# Gallus gallus Transcription initiation factor IIA subunit 2 (GTF2A2) [A1IIE5]

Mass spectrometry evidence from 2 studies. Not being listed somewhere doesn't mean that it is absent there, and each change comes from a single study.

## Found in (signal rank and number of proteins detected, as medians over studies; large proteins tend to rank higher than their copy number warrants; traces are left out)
* brain | #2600 of 6300 (1 study)
* chondrogenic micromass culture | #2900 of 5900 (1 study)

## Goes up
* day 6 vs day 1 of chondrogenic culture [chondrogenic micromass cultures from chicken embryonic limb bud chondroprogenitor cells]: 2× (n=3)